Aldehyde dehydrogenase 1A1 (ALDH1A1), Oryctolagus cuniculus [Q8MI17]

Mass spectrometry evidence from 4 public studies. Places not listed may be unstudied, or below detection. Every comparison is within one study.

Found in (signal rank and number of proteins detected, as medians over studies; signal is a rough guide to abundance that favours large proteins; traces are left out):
• liver; #4 of 1100 (1 study)
• liver (Oryctolagus cuniculus with Rabbit haemorrhagic disease virus); #5 of 1200 (1 study)
• heart left ventricle; #72 of 4300 (1 study)
• seminal plasma; #87 of 460 (1 study)

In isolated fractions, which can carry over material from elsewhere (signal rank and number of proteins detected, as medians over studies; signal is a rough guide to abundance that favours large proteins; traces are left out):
• brain, extracellular vesicles; #420 of 1600 (1 study)